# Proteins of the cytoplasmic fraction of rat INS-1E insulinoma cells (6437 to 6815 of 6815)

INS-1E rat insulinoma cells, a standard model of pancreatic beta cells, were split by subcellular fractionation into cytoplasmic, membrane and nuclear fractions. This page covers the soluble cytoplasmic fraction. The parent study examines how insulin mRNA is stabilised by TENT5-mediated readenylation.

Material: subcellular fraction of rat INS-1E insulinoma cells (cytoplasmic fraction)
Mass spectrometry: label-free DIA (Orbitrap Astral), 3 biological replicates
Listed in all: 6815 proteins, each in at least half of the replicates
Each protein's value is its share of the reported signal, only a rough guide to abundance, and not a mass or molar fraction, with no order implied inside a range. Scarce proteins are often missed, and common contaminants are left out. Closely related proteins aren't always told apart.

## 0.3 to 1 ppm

| gene name | protein |
| --- | --- |
| Aifm2 | Ferroptosis suppressor protein 1 |
| Amacr | Alpha-methylacyl-CoA racemase |
| Apbb2 | Amyloid beta precursor protein binding family B member 2 |
| Bod1 | Biorientation of chromosomes in cell division protein 1 |
| Btd | Biotinidase |
| Ccne2 | Cyclin E2 |
| Cdk6 | cyclin-dependent kinase |
| Cep89 | Centrosomal protein 89 |
| Cinp | Cyclin-dependent kinase 2-interacting protein |
| Dffb | DNA fragmentation factor subunit beta |
| Dusp10 | Dual specificity protein phosphatase 10 |
| Ercc8 | ERCC excision repair 8, CSA ubiquitin ligase complex subunit |
| Fam185a | Family with sequence similarity 185, member A |
| Fan1 | Fanconi-associated nuclease |
| Fmnl1 | Formin-like 1 |
| Foxo4 | Forkhead box O4 |
| Gas7 | Growth arrest-specific protein 7 |
| Gemin7 | Gem-associated protein 7 |
| Gpatch2 | G patch domain containing 2 |
| Gpbp1l2 | GC-rich promoter binding protein 1-like 2 |
| Grhl1 | Grainyhead-like transcription factor 1 |
| Ift46 | Intraflagellar transport protein 46 homolog |
| Inip | SOSS complex subunit C |
| Ip6k2 | Inositol hexakisphosphate kinase 2 |
| Kdf1 | Keratinocyte differentiation factor 1 |
| Lto1 | LTO1 maturation factor of ABCE1 |
| Matk | Megakaryocyte-associated tyrosine-protein kinase |
| Mctp1 | Multiple C2 and transmembrane domain-containing protein 1 |
| Misp3 | MISP family member 3 |
| Mmp15 | Matrix metallopeptidase 15 |
| Mrpl12 | Large ribosomal subunit protein bL12m |
| Nhsl2 | NHS-like protein 2 |
| Nudt7 | Nudix hydrolase 7 |
| Pagr1 | PAXIP1-associated glutamate-rich protein 1 |
| Pbx3 | PBX homeobox 3 |
| Pgk2 | Phosphoglycerate kinase |
| Phlda3 | Pleckstrin homology-like domain family A member 3 |
| Pias3 | E3 SUMO-protein ligase PIAS3 |
| Plekhm3 | Pleckstrin homology domain containing M3 |
| Plk4 | Serine/threonine-protein kinase PLK4 |
| Recql5 | ATP-dependent DNA helicase Q5 |
| Rfx5 | Regulatory factor X5 |
| Sdhaf1 | Succinate dehydrogenase assembly factor 1, mitochondrial |
| Sgsh | N-sulfoglucosamine sulfohydrolase |
| Sigirr | Single Ig and TIR domain containing |
| Slc20a2 | Sodium-dependent phosphate transporter 2 |
| Slc32a1 | Vesicular inhibitory amino acid transporter |
| Spint1 | Kunitz-type protease inhibitor 1 |
| Supt3h | SPT3 homolog, SAGA and STAGA complex component |
| Taf1c | TATA box-binding protein-associated factor, RNA polymerase I, subunit C |
| Tedc2 | Tubulin epsilon and delta complex 2 |
| Tesk1 | Dual specificity testis-specific protein kinase 1 |
| Ubox5 | U-box domain containing 5 |
| Wipf3 | WAS/WASL-interacting protein family member 3 |
| Zbtb45 | Zinc finger and BTB domain containing 45 |
| Zfhx2 | Zinc finger homeobox 2 |
| Zfp157 | Zinc finger protein 157 |
| Zfp719 | Zinc finger protein 719 |

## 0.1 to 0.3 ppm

| symbol | protein |
| --- | --- |
| A0ABK0M5Q1 | Lamina-associated polypeptide 2 alpha C-terminal domain-containing protein |
| Abhd5 | 1-acylglycerol-3-phosphate O-acyltransferase ABHD5 |
| Abtb2 | Ankyrin repeat and BTB/POZ domain-containing protein 2 |
| Ace | Angiotensin-converting enzyme |
| Acp6 | Acid phosphatase 6, lysophosphatidic |
| Acvr1 | Activin receptor type-1 |
| Adgrl1 | Adhesion G protein-coupled receptor L1 |
| Akirin1 | Akirin 1 |
| Alpl | Alkaline phosphatase, tissue-nonspecific isozyme |
| Anapc16 | Anaphase-promoting complex subunit 16 |
| Aopep | Aminopeptidase O |
| Arid3a | AT-rich interactive domain-containing protein 3 |
| Armcx5 | Armadillo repeat containing, X-linked 5 |
| Asb1 | Ankyrin repeat and SOCS box protein 1 |
| Atxn7l3 | Ataxin-7-like protein 3 |
| Bcl9l | BCL9 like |
| Bicdl1 | BICD family like cargo adaptor 1 |
| Birc3 | RING-type E3 ubiquitin transferase |
| Bnip2 | BCL2 interacting protein 2 |
| Borcs8 | BLOC-1 related complex subunit 8 |
| C16h19orf44 | Similar to human chromosome 19 open reading frame 44 |
| C2cd4b | C2 calcium-dependent domain containing 4B |
| C5h1orf216 | Similar to human chromosome 1 open reading frame 216 |
| C5h1orf50 | Similar to human chromosome 1 open reading frame 50 |
| C8h15orf39 | Similar to human chromosome 15 open reading frame 39 |
| Cables1 | Cdk5 and Abl enzyme substrate 1 |
| Card6 | Caspase recruitment domain family, member 6 |
| Cbll1 | E3 ubiquitin-protein ligase Hakai |
| Ccdc187 | Coiled-coil domain containing 187 |
| Ccdc40 | Coiled-coil domain 40 molecular ruler complex subunit |
| Ccdc66 | Coiled-coil domain containing 66 |
| Cdc25c | Cell division cycle 25C |
| Cdc7 | Cell division cycle 7-related protein kinase |
| Cdca3 | Cell division cycle-associated protein 3 |
| Cdkn3 | Cyclin-dependent kinase inhibitor 3 |
| Cep295 | Centrosomal protein 295 |
| Cep83 | Centrosomal protein of 83 kDa |
| Cgnl1 | Cingulin-like 1 |
| Chac1 | Glutathione-specific gamma-glutamylcyclotransferase 1 |
| Clspn | Claspin |
| Col4a1 | Collagen type IV alpha 1 chain |
| Coro6 | Coronin |
| Crcp | DNA-directed RNA polymerase III subunit RPC9 |
| Creb3l1 | Cyclic AMP-responsive element-binding protein 3-like protein 1 |
| Cry1 | Cryptochrome-1 |
| Cuedc2 | CUE domain-containing protein 2 |
| Dab1 | DAB adaptor protein 1 |
| Dcaf4 | DDB1- and CUL4-associated factor 4 |
| Dcbld1 | Discoidin, CUB and LCCL domain containing 1 |
| Dennd2d | DENN domain containing 2D |
| Dnai1 | Dynein axonemal intermediate chain 1 |
| Dusp8 | Dual specificity protein phosphatase 8 |
| E2f5 | Transcription factor E2F5 |
| E4f1 | Transcription factor E4F1 |
| Elf1 | E74 like ETS transcription factor 1 |
| En1 | Homeobox protein engrailed-like |
| Endov | Endonuclease V |
| ENSRNOG00000066838 | Uncharacterized protein |
| Fam199x | Family with sequence similarity 199, X-linked |
| Fam219a | Family with sequence similarity 219, member A |
| Fam222a | Family with sequence similarity 222, member A |
| Fance | FA complementation group E |
| Far2 | Fatty acyl-CoA reductase |
| Fbp2 | Fructose-1,6-bisphosphatase isozyme 2 |
| Fbxl6 | F-box/LRR-repeat protein 6 |
| Fbxo8 | F-box only protein 8 |
| Fhip1a | FHF complex subunit HOOK interacting protein 1A |
| Fuz | Protein fuzzy homolog |
| Galk1 | Galactokinase |
| Galm | Galactose mutarotase |
| Garnl3 | GTPase activating Rap/RanGAP domain-like 3 |
| Gcnt2 | Glucosaminyl (N-acetyl) transferase 2 |
| Gen1 | GEN1 Holliday junction 5' flap endonuclease |
| Gipr | Gastric inhibitory polypeptide receptor |
| Gli2 | GLI family zinc finger 2 |
| Gli4 | GLI family zinc finger 4 |
| Gtf3a | Transcription factor IIIA |
| Harbi1 | Putative nuclease HARBI1 |
| Hjurp | Holliday junction recognition protein |
| Hmx1 | H6 family homeobox 1 |
| Itga6 | Integrin subunit alpha 6 |
| Jak2 | Tyrosine-protein kinase JAK2 |
| Jrkl | JRK-like |
| Kbtbd3 | Kelch repeat and BTB domain containing 3 |
| Kcnip3 | Calsenilin |
| Kctd18 | Potassium channel tetramerization domain containing 18 |
| Khnyn | KH and NYN domain containing |
| Kif1c | Kinesin family member 1C |
| Klhl20 | Kelch-like protein 20 |
| Klhl29 | Kelch-like family member 29 |
| LOC134481691 | Taurine upregulated gene 1 |
| Map3k13 | Mitogen-activated protein kinase kinase kinase 13 |
| Marchf7 | E3 ubiquitin-protein ligase MARCHF7 |
| Mbd5 | Methyl-CpG-binding domain protein 5 |
| Mbd6 | Methyl-CpG binding domain protein 6 |
| Mbtd1 | Mbt domain containing 1 |
| Mdm2 | E3 ubiquitin-protein ligase Mdm2 |
| Mdm4 | Protein Mdm4 |
| Med8 | Mediator of RNA polymerase II transcription subunit 8 |
| Mgat2 | Alpha-1,6-mannosyl-glycoprotein 2-beta-N-acetylglucosaminyltransferase |
| Mief2 | Mitochondrial dynamics protein MID49 |
| Mkks | Molecular chaperone MKKS |
| Mkrn3 | RING-type E3 ubiquitin transferase |
| Mynn | Myoneurin |
| Mysm1 | Myb-like, SWIRM and MPN domain-containing protein 1 |
| Net1 | Neuroepithelial cell transforming 1 |
| Nphp3 | Nephrocystin-3 |
| Nrm | Protein phosphatase 1, regulatory subunit 18 |
| Pard6a | Partitioning defective 6 homolog alpha |
| Pdzrn3 | E3 ubiquitin-protein ligase PDZRN3 |
| Phf21b | PHD finger protein 21B |
| Phospho1 | Phosphoethanolamine/phosphocholine phosphatase |
| Pla2g15 | Lysosomal phospholipase A and acyltransferase |
| Plekhj1 | Pleckstrin homology domain-containing family J member 1 |
| Polq | DNA polymerase theta |
| Polr3gl | RNA polymerase III subunit GL |
| Ppard | Peroxisome proliferator-activated receptor delta |
| Prlr | Prolactin receptor |
| Prrt1b | Proline rich transmembrane protein 1B |
| Pttg1 | Securin |
| Rad54b | RAD54 homolog B |
| Rad54l | RAD54 like |
| Ralgds | Ral guanine nucleotide dissociation stimulator |
| Rara | Retinoic acid receptor, alpha |
| Rassf2 | Ras association domain-containing protein 2 |
| Raver2 | Ribonucleoprotein, PTB-binding 2 |
| Rbm38 | RNA-binding protein 38 |
| Rgs9 | Regulator of G-protein signaling 9 |
| Rimklb | N-acetylaspartylglutamate synthase |
| Rmi2 | RecQ-mediated genome instability protein 2 |
| Rtkn2 | Rhotekin 2 |
| Sall2 | Spalt-like transcription factor 2 |
| Scnm1 | Sodium channel modifier 1 |
| Sec14l3 | SEC14-like protein 3 |
| Sema3g | Semaphorin 3G |
| Sfi1 | SFI1 centrin binding protein |
| Six5 | SIX homeobox 5 |
| Ska3 | SKA complex subunit 3 |
| Slc41a1 | Solute carrier family 41 member |
| Slco4a1 | Solute carrier organic anion transporter family member 4A1 |
| Smad3 | Mothers against decapentaplegic homolog 3 |
| Snap23 | Synaptosomal-associated protein 23 |
| Snapc1 | Small nuclear RNA activating complex, polypeptide 1 |
| Snapc2 | snRNA-activating protein complex subunit 2 |
| Snapc3 | snRNA-activating protein complex subunit 3 |
| Socs4 | Suppressor of cytokine signaling 4 |
| Spag1 | Sperm-associated antigen 1 |
| Spire2 | Spire-type actin nucleation factor 2 |
| Ssbp3 | Single stranded DNA binding protein 3 |
| Ssbp4 | Single stranded DNA binding protein 4 |
| St3gal4 | CMP-N-acetylneuraminate-beta-galactosamide-alpha-2,3-sialyltransferase 4 |
| Stk11ip | Serine/threonine-protein kinase 11-interacting protein |
| Syde2 | Synapse defective Rho GTPase homolog 2 |
| Syngr3 | Synaptogyrin 3 |
| Taf11l1 | Transcription initiation factor TFIID subunit 11 |
| Tdp1 | Tyrosyl-DNA phosphodiesterase 1 |
| Tet2 | Methylcytosine dioxygenase TET |
| Tfpt | TCF3 fusion partner homolog |
| Tle2 | TLE family member 2, transcriptional corepressor |
| Tmem115 | Transmembrane protein 115 |
| Tmem183 | Transmembrane protein 183 |
| Tnfaip1 | BTB/POZ domain-containing adapter for CUL3-mediated RhoA degradation protein 2 |
| Tns1 | Tensin 1 |
| Trim23 | E3 ubiquitin-protein ligase TRIM23 |
| Trim68 | Tripartite motif containing 68 |
| Tube1 | Tubulin, epsilon 1 |
| Wwc2 | WW and C2 domain containing 2 |
| Zbed3 | Zinc finger, BED-type containing 3 |
| Zbtb22 | Zinc finger and BTB domain-containing protein 22 |
| Zbtb49 | Zinc finger and BTB domain containing 49 |
| Zbtb5 | Zinc finger and BTB domain-containing protein 5 |
| Zbtb9 | Zinc finger and BTB domain containing 9 |
| Zc3h10 | Zinc finger CCCH type containing 10 |
| Zfat | Zinc finger and AT hook domain containing |
| Zfp282 | Zinc finger protein 282 |
| Zfp395 | Zinc finger protein 395 |
| Zfp428 | Zinc finger protein 428 |
| Zfp623 | Zinc finger protein 623 |
| Zfp628 | Zinc finger protein 628 |
| Zfp688 | Zinc finger protein 688 |
| Zfyve28 | Lateral signaling target protein 2 homolog |

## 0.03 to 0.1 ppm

| gene | protein name |
| --- | --- |
| Arhgap29 | Rho GTPase-activating protein 29 |
| Arrdc4 | Arrestin domain containing 4 |
| Asb8 | Ankyrin repeat and SOCS box protein 8 |
| Asxl1 | ASXL transcriptional regulator 1 |
| Btbd7 | BTB/POZ domain-containing protein 7 |
| C19h16orf87 | Similar to human chromosome 16 open reading frame 87 |
| C5h8orf34 | Similar to human chromosome 8 open reading frame 34 |
| Camta2 | Calmodulin binding transcription activator 2 |
| Caprin2 | Caprin family member 2 |
| Ccdc28b | Coiled coil domain containing 28B |
| Ccnyl1 | Cyclin Y-like 1 |
| Cdadc1 | Cytidine and dCMP deaminase domain-containing protein 1 |
| Cenatac | Centrosomal AT-AC splicing factor |
| Cyp2c55 | Cytochrome P450 |
| Cys1 | Cystin 1 |
| Dcxr | L-xylulose reductase |
| Dgcr6 | DiGeorge syndrome critical region gene 6 |
| Doc2b | Double C2-like domain-containing protein beta |
| Elf4 | E74 like ETS transcription factor 4 |
| Fam124a | Family with sequence similarity 124 member A |
| Fam174a | Membrane protein FAM174A |
| Fam184b | Family with sequence similarity 184, member B |
| Fam43a | Family with sequence similarity 43, member A |
| Fancc | Fanconi anemia group C protein homolog |
| Fancf | FA complementation group F |
| Fancm | RNA helicase |
| Fhl4 | Four and a half LIM domains protein 1 |
| Hapstr1 | HUWE1 associated protein modifying stress responses |
| Hdac11 | Histone deacetylase 11 |
| Hectd2 | HECT-type E3 ubiquitin transferase |
| Hipk2 | Homeodomain interacting protein kinase 2 |
| Ifrd2 | Interferon-related developmental regulator 2 |
| Il18 | Interleukin-18 |
| Iqsec1 | IQ motif and SEC7 domain-containing protein 1 |
| Irs1 | Insulin receptor substrate 1 |
| Jmjd4 | Jumonji domain-containing protein 4 |
| Mmadhc | Cobalamin trafficking protein CblD |
| Mphosph9 | M-phase phosphoprotein 9 |
| Mplkip | M-phase specific PLK1 interacting protein |
| Mrnip | MRN complex interacting protein |
| Mzt1 | Mitotic spindle organizing protein 1 |
| Nek2 | Serine/threonine-protein kinase Nek2 |
| Nfil3 | Nuclear factor interleukin-3-regulated protein |
| Nudt18 | 8-oxo-dGDP phosphatase NUDT18 |
| Pak5 | Serine/threonine-protein kinase PAK 5 |
| Polr1h | DNA-directed RNA polymerase I subunit RPA12 |
| Pou6f1 | POU domain protein |
| Ppia-ps13 | Peptidyl-prolyl cis-trans isomerase |
| Ppp1r17 | G-substrate phosphatase inhibitor |
| Ppp1r35 | Protein phosphatase 1, regulatory subunit 35 |
| Prdm8 | PR/SET domain 8 |
| Pstk | Phosphoseryl-tRNA kinase |
| R3hdm4 | R3H domain containing 4 |
| Rab40b | small monomeric GTPase |
| Rfx7 | Regulatory factor X, 7 |
| Rgs16 | Regulator of G-protein signaling 16 |
| Rlbp1 | Retinaldehyde-binding protein 1 |
| Rnf115 | Ring finger protein 115 |
| Septin4 | Septin-4 |
| Setmar | Histone-lysine N-methyltransferase SETMAR |
| Sh3bp2 | SH3-domain binding protein 2 |
| Ska2 | SKA complex subunit 2 |
| Sox4 | Transcription factor SOX |
| Spidr | Scaffold protein involved in DNA repair |
| Syn3 | Synapsin-3 |
| Synj2 | Synaptojanin-2 |
| Syt14 | Synaptotagmin 14 |
| Taf13 | Transcription initiation factor TFIID subunit 13 |
| Tbccd1 | TBCC domain-containing protein 1 |
| Tcea2 | Transcription elongation factor A protein 2 |
| Tirap | Toll/interleukin-1 receptor domain-containing adapter protein |
| Trmo | tRNA (adenine(37)-N6)-methyltransferase |
| Trpc2 | Short transient receptor potential channel 2 |
| Tuba8 | Tubulin alpha-8 chain |
| Ubtd1 | Ubiquitin domain-containing protein 1 |
| Xrcc3 | DNA repair protein |
| Zfand2a | AN1-type zinc finger protein 2A |
| Zfhx4 | Zinc finger homeobox 4 |
| Zfp90 | Zinc finger protein 90 |
| Znf639 | Zinc finger protein 639 |
| Znf692 | Zinc finger protein 692 |
| Znf76 | Zinc finger protein 76 |

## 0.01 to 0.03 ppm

| symbol | description |
| --- | --- |
| Ankra2 | Ankyrin repeat family A member 2 like 1 |
| Aox1 | Aldehyde oxidase 1 |
| Aspdh | Aspartate dehydrogenase domain-containing protein |
| Bbs12 | Bardet-Biedl syndrome 12 |
| Btbd3 | BTB domain containing 3 |
| Cdc14a | Cell division cycle 14A |
| Cdk14 | Cyclin-dependent kinase 14 |
| Cnksr2 | Connector enhancer of kinase suppressor of Ras 2 |
| Dcbld2 | Discoidin, CUB and LCCL domain-containing protein 2 |
| Dclre1c | Protein artemis |
| Depdc1b | DEP domain-containing protein 1B |
| Elk1 | ETS domain-containing protein Elk-1 |
| Enox1 | Ecto-NOX disulfide-thiol exchanger 1 |
| Ets2 | ETS proto-oncogene 2, transcription factor |
| Fbn1 | Fibrillin 1 |
| Hyls1 | HYLS1, centriolar and ciliogenesis associated |
| Irf7 | Interferon regulatory factor 7 |
| Klhl36 | Kelch-like protein 36 |
| Lix1l | LIX1-like protein |
| Mbp | Myelin basic protein |
| Pabpc1l | Poly(A) binding protein, cytoplasmic 1-like |
| Per2 | Period circadian protein homolog 2 |
| Pidd1 | p53-induced death domain-containing protein 1 |
| Polr3k | RNA polymerase III subunit K |
| Rapgefl1 | Rap guanine nucleotide exchange factor like 1 |
| Rims4 | Regulating synaptic membrane exocytosis protein 4 |
| Ripk4 | Receptor-interacting serine/threonine-protein kinase 4 |
| Rnpepl1 | Arginyl aminopeptidase like 1 |
| Sbno2 | Protein strawberry notch homolog 2 |
| Smad9 | Mothers against decapentaplegic homolog 9 |
| Sstr3 | Somatostatin receptor type 3 |
| Tet3 | Methylcytosine dioxygenase TET |
| Tmem268 | Transmembrane protein 268 |
| Tp53 | Cellular tumor antigen p53 |
| Trim34 | Tripartite motif-containing 34 |
| Trpt1 | 2'-phosphotransferase |
| Usp21 | Ubiquitin carboxyl-terminal hydrolase 21 |
| Ydjc | Carbohydrate deacetylase |
| Zfp748-ps1 | Zinc finger protein 748, pseudogene 1 |
| Zfp865 | Zinc finger protein 865 |

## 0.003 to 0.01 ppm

| gene | description |
| --- | --- |
| Ankrd13b | Ankyrin repeat domain 13B |
| Arid3b | AT-rich interactive domain-containing protein 3 |
| Arl4a | ADP-ribosylation factor-like protein 4A |
| Camk2n1 | Calcium/calmodulin-dependent protein kinase II inhibitor 1 |
| Capn10 | Calpain-10 |
| Fmn1 | Formin 1 |
| Gprin2 | G protein regulated inducer of neurite outgrowth 2 |
| Jakmip3 | Janus kinase and microtubule interacting protein 3 |
| Mex3b | Mex-3 RNA binding family member B |
| Polh | DNA polymerase eta |
| Psd2 | Pleckstrin and Sec7 domain containing 2 |
| Rfwd3 | RING-type E3 ubiquitin transferase |
| Rnf111 | Ring finger protein 111 |
| Rpp21 | Ribonuclease P/MRP subunit p21 |
| Samd12 | Sterile alpha motif domain containing 12 |
| Unkl | Unk like zinc finger |

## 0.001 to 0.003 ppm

| gene | name |
| --- | --- |
| Ankar | Ankyrin and armadillo repeat containing |
| Sh3bgr | SH3 domain binding glutamate-rich protein |